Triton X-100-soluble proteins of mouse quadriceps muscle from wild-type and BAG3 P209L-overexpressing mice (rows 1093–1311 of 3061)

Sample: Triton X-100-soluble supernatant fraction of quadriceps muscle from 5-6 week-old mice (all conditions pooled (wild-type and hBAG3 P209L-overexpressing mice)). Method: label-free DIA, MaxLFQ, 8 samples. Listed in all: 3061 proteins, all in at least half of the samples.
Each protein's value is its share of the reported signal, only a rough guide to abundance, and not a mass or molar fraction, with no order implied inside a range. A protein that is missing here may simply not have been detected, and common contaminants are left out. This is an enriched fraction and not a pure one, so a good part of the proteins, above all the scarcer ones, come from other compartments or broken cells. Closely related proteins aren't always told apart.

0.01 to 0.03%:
- Iron-sulfur clusters transporter ABCB7, mitochondrial (Abcb7) [Q61102]: annotated in: mitochondrion
- Isobutyryl-CoA dehydrogenase, mitochondrial (Acad8) [Q9D7B6]: annotated in: mitochondrion
- Fatty acid CoA ligase Acsl3 (Acsl3) [Q9CZW4]: annotated in: mitochondrion and peroxisome
- Alpha-actinin-4 (Actn4) [P57780]: annotated in: nucleus and cytoplasm
- Mitochondrial inner membrane m-AAA protease component AFG3L2 (Afg3l2) [Q8JZQ2]: annotated in: mitochondrion
- Aminoacyl tRNA synthase complex-interacting multifunctional protein 2 (Aimp2) [Q8R010]: annotated in: cytoplasm and cytosol
- Delta-aminolevulinic acid dehydratase (Alad) [P10518]: annotated in: cytoplasm and cytosol
- Anoctamin-10 (Ano10) [Q8BH79]: annotated in: cell membrane
- AP-2 complex subunit sigma (Ap2s1) [P62743]: annotated in: cell membrane and membrane
- Methylthioribulose-1-phosphate dehydratase (Apip) [Q9WVQ5]: annotated in: cytoplasm
- E3 ubiquitin-protein ligase ARIH1 (Arih1) [Q9Z1K5]: annotated in: cytoplasm and nucleus
- ADP-ribosylation factor-like protein 3 (Arl3) [Q9WUL7]: annotated in: Golgi and cytoplasm
- Actin-related protein 2/3 complex subunit 2 (Arpc2) [Q9CVB6]: annotated in: cytoplasm and cytoskeleton
- Beta-arrestin-1 (Arrb1) [Q8BWG8]: annotated in: cytoplasm and nucleus
- V-type proton ATPase subunit B, brain isoform (Atp6v1b2) [P62814]: annotated in: apical cell membrane and melanosome
- 2-oxoisovalerate dehydrogenase subunit alpha, mitochondrial (Bckdha) [P50136]: annotated in: mitochondrion
- Vesicle transport protein SEC20 (Bnip1) [Q6QD59]: annotated in: endoplasmic reticulum and mitochondrion
- BolA-like protein 1 (Bola1) [Q9D8S9]: annotated in: mitochondrion
- Serine hydrolase BPHL (Bphl) [Q8R164]: annotated in: mitochondrion
- Transcription factor BTF3 (Btf3) [Q64152]: annotated in: cytoplasm and nucleus
- Adenylyl cyclase-associated protein 1 (Cap1) [P40124]: annotated in: cell membrane
- Protein CDV3 (Cdv3) [Q4VAA2]: annotated in: cytoplasm
- Chloride intracellular channel protein 1 (Clic1) [Q9Z1Q5]: annotated in: nucleus and cytoplasm
- Chloride intracellular channel protein 5 (Clic5) [Q8BXK9]: annotated in: Golgi and cytoplasm
- Collagen alpha-1(XIV) chain (Col14a1) [Q80X19]: annotated in: secreted and extracellular space
- Collagen alpha-1(VI) chain (Col6a1) [Q04857]: annotated in: secreted and extracellular space
- Collagen alpha-2(VI) chain (Col6a2) [Q02788]: annotated in: secreted and extracellular space
- Coatomer subunit alpha (Copa) [Q8CIE6]: annotated in: cytoplasm and Golgi
- Coatomer subunit beta' (Copb2) [O55029]: annotated in: cytoplasm and cytosol
- COP9 signalosome complex subunit 2 (Cops2) [P61202]: annotated in: cytoplasm and nucleus
- COP9 signalosome complex subunit 5 (Cops5) [O35864]: annotated in: cytoplasm and cytosol
- Ubiquinone biosynthesis O-methyltransferase, mitochondrial (Coq3) [Q8BMS4]: annotated in: mitochondrion
- Coactosin-like protein (Cotl1) [Q9CQI6]: annotated in: cytoplasm and cytoskeleton
- Adapter molecule crk (Crk) [Q64010]: annotated in: cytoplasm and cell membrane
- C-terminal-binding protein 1 (Ctbp1) [O88712]: annotated in: cytoplasm and nucleus
- CYFIP-related Rac1 interactor B (Cyrib) [Q921M7]: annotated in: membrane and mitochondrion
- Dystrobrevin alpha (Dtna) [Q9D2N4]: annotated in: cytoplasm and synapse
- EH domain-binding protein 1-like protein 1 (Ehbp1l1) [Q99MS7]: annotated in: endosome and recycling endosome
- EH domain-containing protein 1 (Ehd1) [Q9WVK4]: annotated in: recycling endosome membrane and early endosome membrane
- Eukaryotic translation initiation factor 3 subunit K (Eif3k) [Q9DBZ5]: annotated in: nucleus and cytoplasm
- Eukaryotic translation initiation factor 4 gamma 2 (Eif4g2) [Q62448]
- Elongin-C (Eloc) [P83940]: annotated in: nucleus
- ER membrane protein complex subunit 2 (Emc2) [Q9CRD2]: annotated in: endoplasmic reticulum
- ER membrane protein complex subunit 3 (Emc3) [Q99KI3]: annotated in: endoplasmic reticulum
- Echinoderm microtubule-associated protein-like 2 (Eml2) [Q7TNG5]: annotated in: cytoplasm and cytoskeleton
- Electron transfer flavoprotein regulatory factor 1 (Etfrf1) [Q91V16]: annotated in: mitochondrion
- Oxaloacetate tautomerase Fahd2a, mitochondrial (Fahd2a) [Q3TC72]: annotated in: mitochondrion
- Fibrillin-1 (Fbn1) [Q61554]: annotated in: secreted and extracellular space
- F-box only protein 40 (Fbxo40) [P62932]: annotated in: cytoplasm
- Fermitin family homolog 2 (Fermt2) [Q8CIB5]: annotated in: cytoplasm and cell cortex
- FUN14 domain-containing protein 2 (Fundc2) [Q9D6K8]: annotated in: mitochondrion and nucleus
- RNA-binding protein FUS (Fus) [P56959]: annotated in: nucleus
- Frataxin, mitochondrial (Fxn) [O35943]: annotated in: mitochondrion and cytoplasm
- Elongation factor G, mitochondrial (Gfm1) [Q8K0D5]: annotated in: mitochondrion
- Glypican-1 (Gpc1) [Q9QZF2]: annotated in: cell membrane and endosome
- Glycerophosphocholine phosphodiesterase GPCPD1 (Gpcpd1) [Q8C0L9]: annotated in: cytoplasm and cytosol
- Phospholipid hydroperoxide glutathione peroxidase GPX4 (Gpx4) [O70325]: annotated in: mitochondrion and cytoplasm
- GrpE protein homolog 1, mitochondrial (Grpel1) [Q99LP6]: annotated in: mitochondrion
- Glutathione S-transferase omega-1 (Gsto1) [O09131]: annotated in: cytoplasm and cytosol
- Maleylacetoacetate isomerase (Gstz1) [Q9WVL0]: annotated in: cytoplasm
- Vigilin (Hdlbp) [Q8VDJ3]: annotated in: cytoplasm and nucleus
- Heterogeneous nuclear ribonucleoprotein A1 (Hnrnpa1) [P49312]: annotated in: nucleus and cytoplasm
- Heterochromatin protein 1-binding protein 3 (Hp1bp3) [Q3TEA8]: annotated in: nucleus and chromosome
- Peroxisomal multifunctional enzyme type 2 (Hsd17b4) [P51660]: annotated in: peroxisome
- Heat shock protein beta-3 (Hspb3) [Q9QZ57]: annotated in: cytoplasm and nucleus
- Iron-sulfur cluster assembly 2 homolog, mitochondrial (Isca2) [Q9DCB8]: annotated in: mitochondrion
- Integrin alpha-7 (Itga7) [Q61738]: annotated in: membrane
- Inosine triphosphate pyrophosphatase (Itpa) [Q9D892]: annotated in: cytoplasm
- Far upstream element-binding protein 2 (Khsrp) [Q3U0V1]: annotated in: nucleus and cytoplasm
- Importin subunit alpha-3 (Kpna4) [O35343]: annotated in: cytoplasm and nucleus
- Glutathione S-transferase LANCL1 (Lancl1) [O89112]: annotated in: cytoplasm and cell membrane
- Leucine--tRNA ligase, cytoplasmic (Lars1) [Q8BMJ2]: annotated in: cytoplasm
- Leucine-rich single-pass membrane protein 2 (Lsmem2) [A0A571BE98]
- m-AAA protease-interacting protein 1, mitochondrial (Maip1) [Q8BHE8]: annotated in: mitochondrion
- Dual specificity mitogen-activated protein kinase kinase 4 (Map2k4) [P47809]: annotated in: cytoplasm and nucleus
- Mitogen-activated protein kinase 14 (Mapk14) [P47811]: annotated in: cytoplasm and nucleus
- Microtubule-associated protein RP/EB family member 1 (Mapre1) [Q61166]: annotated in: cytoplasm and cytoskeleton
- Mitochondrial antiviral-signaling protein (Mavs) [Q8VCF0]: annotated in: mitochondrion and peroxisome
- NADP-dependent malic enzyme, mitochondrial (Me3) [Q8BMF3]: annotated in: mitochondrion
- Enoyl-[acyl-carrier-protein] reductase, mitochondrial (Mecr) [Q9DCS3]: annotated in: mitochondrion
- Methionine aminopeptidase 2 (Metap2) [O08663]: annotated in: cytoplasm
- Mitochondrial amidoxime reducing component 2 (Mtarc2) [Q922Q1]: annotated in: mitochondrion and peroxisome
- Metaxin-1 (Mtx1) [P47802]: annotated in: mitochondrion
- Murinoglobulin-1 (Mug1) [P28665]: annotated in: secreted
- Myeloid-derived growth factor (Mydgf) [Q9CPT4]: annotated in: secreted and endoplasmic reticulum
- Myosin-9 (Myh9) [Q8VDD5]: annotated in: cytoplasm and cytoskeleton
- Nexilin (Nexn) [Q7TPW1]: annotated in: cytoplasm and cytoskeleton
- Nebulin-related-anchoring protein (Nrap) [Q80XB4]
- Diphosphoinositol polyphosphate phosphohydrolase 1 (Nudt3) [Q9JI46]: annotated in: cytoplasm and nucleus
- Dynamin-like GTPase OPA1, mitochondrial (Opa1) [P58281]: annotated in: mitochondrion
- 5-oxoprolinase (Oplah) [Q8K010]: annotated in: cytoplasm and cytosol
- Protein kinase C and casein kinase substrate in neurons protein 2 (Pacsin2) [Q9WVE8]: annotated in: cytoplasm and cytoskeleton
- Beta-parvin (Parvb) [Q9ES46]: annotated in: cell junction and focal adhesion
- Phosphatidylinositol-binding clathrin assembly protein (Picalm) [Q7M6Y3]: annotated in: cell membrane and membrane
- Presequence protease, mitochondrial (Pitrm1) [Q8K411]: annotated in: mitochondrion
- NADPH--cytochrome P450 reductase (Por) [P37040]: annotated in: endoplasmic reticulum
- Peptidyl-prolyl cis-trans isomerase D (Ppid) [Q9CR16]: annotated in: cytoplasm and nucleus
- Serine/threonine-protein phosphatase 2B catalytic subunit beta isoform (Ppp3cb) [P48453]: annotated in: cytoplasm
- Prolyl-tRNA synthetase associated domain-containing protein 1 (Prorsd1) [Q9D820]
- Proteasome subunit alpha type-2 (Psma2) [P49722]: annotated in: cytoplasm and nucleus
- Proteasome activator complex subunit 1 (Psme1) [P97371]
- Glutamine--tRNA ligase (Qars1) [Q8BML9]: annotated in: cytoplasm and cytosol
- Ras-related protein Rab-21 (Rab21) [P35282]: annotated in: endoplasmic reticulum and Golgi
- Histone-binding protein RBBP7 (Rbbp7) [Q60973]: annotated in: nucleus
- Large ribosomal subunit protein eL20 (Rpl18a) [P62717]: annotated in: cytoplasm
- Large ribosomal subunit protein uL29 (Rpl35) [Q6ZWV7]: annotated in: cytoplasm
- Phosphatidylinositol-3-phosphatase SAC1 (Sacm1l) [Q9EP69]: annotated in: endoplasmic reticulum and Golgi
- Epimerase family protein SDR39U1 (Sdr39u1) [Q5M8N4]
- Protein transport protein Sec31A (Sec31a) [Q3UPL0]: annotated in: cytoplasm and cytoplasmic vesicle
- Septin-7 (Septin7) [O55131]: annotated in: cytoplasm and chromosome
- Histone-lysine N-methyltransferase SETD7 (Setd7) [Q8VHL1]: annotated in: nucleus and chromosome
- Sideroflexin-3 (Sfxn3) [Q91V61]: annotated in: mitochondrion
- Small glutamine-rich tetratricopeptide repeat-containing protein alpha (Sgta) [Q8BJU0]: annotated in: cytoplasm and nucleus
- SH3 domain-binding glutamic acid-rich-like protein 3 (Sh3bgrl3) [Q91VW3]: annotated in: cytoplasm and cytosol
- SH3 domain-containing kinase-binding protein 1 (Sh3kbp1) [Q8R550]: annotated in: cytoplasm and cytoskeleton
- Amino acid transporter heavy chain SLC3A2 (Slc3a2) [P10852]: annotated in: apical cell membrane and cell membrane
- Solute carrier family 41 member 3 (Slc41a3) [Q921R8]: annotated in: mitochondrion
- Band 3 anion transport protein (Slc4a1) [P04919]: annotated in: cell membrane and basolateral cell membrane
- Sarcolemmal membrane-associated protein (Slmap) [Q3URD3]: annotated in: cell membrane and sarcolemma
- Striated muscle-specific serine/threonine-protein kinase (Speg) [Q62407]: annotated in: nucleus
- Spectrin beta chain, erythrocytic (Sptb) [P15508]: annotated in: cytoplasm and cytoskeleton
- Sequestosome-1 (Sqstm1) [Q64337]: annotated in: cytoplasmic vesicle and autophagosome
- Sorcin (Sri) [Q6P069]: annotated in: cytoplasm and sarcoplasmic reticulum membrane
- Dolichyl-diphosphooligosaccharide--protein glycosyltransferase subunit STT3A (Stt3a) [P46978]: annotated in: endoplasmic reticulum
- Dolichyl-diphosphooligosaccharide--protein glycosyltransferase subunit STT3B (Stt3b) [Q3TDQ1]: annotated in: endoplasmic reticulum
- TAR DNA-binding protein 43 (Tardbp) [Q921F2]: annotated in: nucleus and cytoplasm
- Threonine--tRNA ligase 2, cytoplasmic (Tars3) [Q8BLY2]: annotated in: cytoplasm and nucleus
- TFG protein (Tfg) [Q9Z1A1]
- Mitochondrial import inner membrane translocase subunit Tim8 A (Timm8a1) [Q9WVA2]: annotated in: mitochondrion
- Transmembrane protein 14C (Tmem14c) [Q9CQN6]: annotated in: mitochondrion
- Transmembrane protein 65 (Tmem65) [Q4VAE3]: annotated in: cell membrane and mitochondrion
- Lamina-associated polypeptide 2, isoforms alpha/zeta (Tmpo) [Q61033]: annotated in: nucleus and chromosome
- Toll-interacting protein (Tollip) [Q9QZ06]: annotated in: cytoplasm and endosome
- Mitochondrial import receptor subunit TOM40 homolog (Tomm40) [Q9QYA2]: annotated in: mitochondrion
- Transcription intermediary factor 1-beta (Trim28) [Q62318]: annotated in: nucleus
- Elongation factor Ts, mitochondrial (Tsfm) [Q9CZR8]: annotated in: mitochondrion
- Ubiquitin-associated protein 2 (Ubap2) [Q91VX2]: annotated in: nucleus and chromosome
- SUMO-conjugating enzyme UBC9 (Ube2i) [P63280]: annotated in: nucleus and cytoplasm
- Ubiquitin-conjugating enzyme E2 variant 2 (Ube2v2) [Q9D2M8]
- UBX domain-containing protein 1 (Ubxn1) [Q922Y1]: annotated in: cytoplasm
- General vesicular transport factor p115 (Uso1) [Q9Z1Z0]: annotated in: cytoplasm and cytosol
- Ubiquitin carboxyl-terminal hydrolase 15 (Usp15) [Q8R5H1]: annotated in: cytoplasm and nucleus
- Vacuolar protein-sorting-associated protein 36 (Vps36) [Q91XD6]: annotated in: cytoplasm and endosome
- 14-3-3 protein theta (Ywhaq) [P68254]: annotated in: cytoplasm

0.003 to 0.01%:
- Mitochondrial potassium channel ATP-binding subunit (Abcb8) [Q9CXJ4]: annotated in: mitochondrion
- Beta-centractin (Actr1b) [Q8R5C5]: annotated in: cytoplasm and cytoskeleton
- 1-acyl-sn-glycerol-3-phosphate acyltransferase gamma (Agpat3) [Q9D517]: annotated in: endoplasmic reticulum and nucleus
- Apolipoprotein E (Apoe) [P08226]: annotated in: secreted and extracellular space
- GPI-linked NAD(P)(+)--arginine ADP-ribosyltransferase 1 (Art1) [Q60935]: annotated in: sarcoplasmic reticulum membrane
- ATPase family AAA domain-containing protein 3A (Atad3a) [Q925I1]: annotated in: mitochondrion
- V-type proton ATPase catalytic subunit A (Atp6v1a) [P50516]: annotated in: cytoplasm and cytosol
- Biliverdin reductase A (Blvra) [Q9CY64]: annotated in: cytoplasm and cytosol
- Calcyclin-binding protein (Cacybp) [Q9CXW3]: annotated in: nucleus and cytoplasm
- Calcium/calmodulin-dependent protein kinase type II subunit delta (Camk2d) [Q6PHZ2]: annotated in: cell membrane and sarcolemma
- Cysteine--tRNA ligase, cytoplasmic (Cars1) [Q9ER72]: annotated in: cytoplasm
- Coiled-coil domain-containing protein 134 (Ccdc134) [Q8C7V8]: annotated in: endoplasmic reticulum and secreted
- Clusterin (Clu) [Q06890]: annotated in: secreted and nucleus
- Coatomer subunit epsilon (Cope) [O89079]: annotated in: cytoplasm and Golgi
- Ceruloplasmin (Cp) [Q61147]: annotated in: secreted
- Crk-like protein (Crkl) [P47941]
- Casein kinase I isoform alpha (Csnk1a1) [Q8BK63]: annotated in: cytoplasm and cytoskeleton
- Probable ATP-dependent RNA helicase DDX6 (Ddx6) [P54823]: annotated in: cytoplasm and p-body
- DnaJ homolog subfamily C member 3 (Dnajc3) [Q91YW3]: annotated in: endoplasmic reticulum
- Cytoplasmic dynein 1 light intermediate chain 1 (Dync1li1) [Q8R1Q8]: annotated in: cytoplasm and chromosome
- Dynein light chain 1, cytoplasmic (Dynll1/Dynll2) [P63168]: annotated in: cytoplasm and cytoskeleton
- Etoposide-induced protein 2.4 (Ei24) [Q61070]: annotated in: nucleus and cytoplasm
- Eukaryotic translation initiation factor 3 subunit L (Eif3l) [Q8QZY1]: annotated in: cytoplasm
- Epoxide hydrolase 1 (Ephx1) [Q9D379]: annotated in: microsome membrane and endoplasmic reticulum
- Fetuin-B (Fetub) [Q9QXC1]: annotated in: secreted
- Fibrinogen beta chain (Fgb) [Q8K0E8]: annotated in: secreted
- Ras GTPase-activating protein-binding protein 1 (G3bp1) [P97855]: annotated in: cytoplasm and cytosol
- Trifunctional purine biosynthetic protein adenosine-3 (Gart) [Q64737]
- Growth hormone-inducible transmembrane protein (Ghitm) [Q91VC9]: annotated in: mitochondrion
- Alanine aminotransferase 1 (Gpt) [Q8QZR5]: annotated in: cytoplasm
- Alanine aminotransferase 2 (Gpt2) [Q8BGT5]
- Signal peptide peptidase (Hm13) [Q9D8V0]: annotated in: endoplasmic reticulum and membrane
- Immunity-related GTPase family M protein 1 (Irgm1) [Q60766]: annotated in: Golgi and cell membrane
- Integrin alpha-1 (Itga1) [Q3V3R4]: annotated in: membrane
- Laminin subunit beta-2 (Lamb2) [Q61292]: annotated in: secreted and extracellular space
- Mitochondrial proton/calcium exchanger protein (Letm1) [Q9Z2I0]: annotated in: mitochondrion
- Endoplasmic reticulum junction formation protein lunapark (Lnpk) [Q7TQ95]: annotated in: endoplasmic reticulum
- Microtubule-associated protein 1 light chain 3 beta (Map1lc3b) [Q9CQV6]: annotated in: cytoplasmic vesicle and autophagosome membrane
- Mitogen-activated protein kinase 9 (Mapk9) [Q9WTU6]: annotated in: cytoplasm and nucleus
- S-adenosylmethionine synthase isoform type-2 (Mat2a) [Q3THS6]
- Methionine adenosyltransferase 2 subunit beta (Mat2b) [Q99LB6]
- Protein MIX23 (Mix23) [Q8R3Q6]
- Corrinoid adenosyltransferase MMAB (Mmab) [Q9D273]: annotated in: mitochondrion
- Myosin light chain kinase, smooth muscle (Mylk) [Q6PDN3]: annotated in: cytoplasm and cell projection
- Myogenesis-regulating glycosidase (Myorg) [Q69ZQ1]: annotated in: nucleus and endoplasmic reticulum
- Nucleosome assembly protein 1-like 1 (Nap1l1) [P28656]: annotated in: nucleus and cytoplasm
- NFU1 iron-sulfur cluster scaffold homolog, mitochondrial (Nfu1) [Q9QZ23]: annotated in: mitochondrion and cytoplasm
- Ribosyldihydronicotinamide dehydrogenase [quinone] (Nqo2) [Q9JI75]: annotated in: cytoplasm
- Nucleobindin-1 (Nucb1) [Q02819]: annotated in: Golgi and cytoplasm
- OTU domain-containing protein 4 (Otud4) [B2RRE7]: annotated in: cytoplasm and nucleus
- Polyadenylate-binding protein 1 (Pabpc1) [P29341]: annotated in: cytoplasm and stress granule
- Poly(rC)-binding protein 1 (Pcbp1) [P60335]: annotated in: nucleus and cytoplasm
- Phosphomannomutase 2 (Pmm2) [Q9Z2M7]: annotated in: cytoplasm
- Protein phosphatase 1 regulatory subunit 12B (Ppp1r12b) [Q8BG95]: annotated in: cytoplasm and cytoskeleton
- cAMP-dependent protein kinase type I-alpha regulatory subunit (Prkar1a) [Q9DBC7]: annotated in: cell membrane
- Exopolyphosphatase PRUNE1 (Prune1) [Q8BIW1]: annotated in: cytoplasm and nucleus
- Ras-related protein Rap-1b (Rap1b) [Q99JI6]: annotated in: cell membrane and cytoplasm
- Ras-related protein Rap-2c (Rap2c) [Q8BU31]: annotated in: cytoplasm and recycling endosome membrane
- E3 ubiquitin-protein ligase RNF123 (Rnf123) [Q5XPI3]: annotated in: cytoplasm
- Large ribosomal subunit protein uL13 (Rpl13a) [P19253]: annotated in: cytoplasm
- Large ribosomal subunit protein uL2 (Rpl8) [P62918]: annotated in: cytoplasm
- RNA transcription, translation and transport factor protein (RTRAF) [Q9CQE8]: annotated in: nucleus and cytoplasm
- RuvB-like 1 (Ruvbl1) [P60122]: annotated in: nucleus and nucleoplasm
- Sodium channel protein type 4 subunit alpha (Scn4a) [Q9ER60]: annotated in: cell membrane
- Septin-2 (Septin2) [P42208]: annotated in: cytoplasm and cytoskeleton
- Spectrin alpha chain, non-erythrocytic 1 (Sptan1) [P16546]: annotated in: cytoplasm and cytoskeleton
- Translocon-associated protein subunit delta (Ssr4) [Q62186]: annotated in: endoplasmic reticulum
- Syntaxin-17 (Stx17) [Q9D0I4]: annotated in: endoplasmic reticulum and smooth endoplasmic reticulum membrane
- Small ubiquitin-related modifier 2 (Sumo2) [P61957]: annotated in: nucleus and pml body
- Synaptophysin-like protein 1 (Sypl1) [O09117]: annotated in: cytoplasmic vesicle membrane and melanosome
- Telethonin (Tcap) [O70548]: annotated in: cytoplasm and myofibril
- Transferrin receptor protein 1 (Tfrc) [Q62351]: annotated in: cell membrane and melanosome
- Transmembrane emp24 domain-containing protein 5 (Tmed5) [Q9CXE7]: annotated in: endoplasmic reticulum and Golgi
- Mitochondrial import receptor subunit TOM70 (Tomm70) [Q9CZW5]: annotated in: mitochondrion
- Thiosulfate sulfurtransferase (Tst) [P52196]: annotated in: mitochondrion